== Human plasma lipids 4 hours after versus before a control-fat meal ==

Plasma from healthy adults was sampled 4 hours after a test meal containing a control fat blend (corn, safflower, sunflower and olive oils) and compared with their fasting plasma from just before the meal. Lipids were profiled by reversed-phase LC-MS in positive ionization mode. Dietary triacylglycerols reach the blood in chylomicrons and are progressively cleared by lipoprotein lipase over the following hours.

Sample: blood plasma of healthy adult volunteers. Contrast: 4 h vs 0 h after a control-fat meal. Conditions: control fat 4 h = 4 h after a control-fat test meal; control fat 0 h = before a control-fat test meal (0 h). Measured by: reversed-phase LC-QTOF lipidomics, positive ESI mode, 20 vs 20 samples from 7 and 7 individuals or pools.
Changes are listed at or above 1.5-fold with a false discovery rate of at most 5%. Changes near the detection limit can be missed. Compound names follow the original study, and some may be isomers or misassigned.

Of 250 compounds compared, 28 were higher and none lower in “control fat 4 h” than in “control fat 0 h”.

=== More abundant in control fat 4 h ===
- TG 42:2 — 20-fold, 20/20 agree
- TG 48:4 — 13-fold, 20/20 agree
- TG 42:1 — 10-fold, 20/20 agree
- TG 44:2 — 9.2-fold, 20/20 agree
- TG 46:2 — 9-fold, 20/20 agree
- TG 48:3 — 8.2-fold, 20/20 agree
- TG 48:5 — 6.7-fold, 20/20 agree
- TG 44:1 — 6.2-fold, 20/20 agree
- TG 46:1 — 5.9-fold, 20/20 agree
- TG 46:4 — 5.5-fold, 20/20 agree
- TG 40:1 — 4.4-fold, 20/20 agree
- TG 44:0 — 4.3-fold, 20/20 agree
- TG 46:3 — 4.2-fold, 20/20 agree
- TG 58:3 — 4-fold, 20/20 agree
- TG 40:0 — 3.9-fold, 20/20 agree
- TG 56:2 — 3.7-fold, 20/20 agree
- TG 60:3 — 3.7-fold, 20/20 agree
- TG 42:0 — 3.5-fold, 19/20 agree
- TG 42:3 — 3.4-fold, 20/20 agree
- TG 60:2 — 3.3-fold, 19/20 agree
- TG 56:1 — 2.9-fold, 19/20 agree
- TG 58:2 — 2.9-fold, 20/20 agree
- TG 59:3 — 2.9-fold, 19/20 agree
- TG 58:1 — 2.8-fold, 18/20 agree
- TG 54:5 — 2.8-fold, 19/20 agree
- TG 54:4 — 2.7-fold, 19/20 agree
- TG 56:0 — 2-fold, 20/20 agree
- PE 34:2 — 1.6-fold, 19/20 agree

Almost all rises are triacylglycerols, led by short-chain species such as TG 42:2, TG 48:4 and TG 42:1. The folds are mostly smaller than at 2 hours, consistent with ongoing clearance of meal-derived triacylglycerol. The 20 replicates per group are repeat test days from 7 volunteers.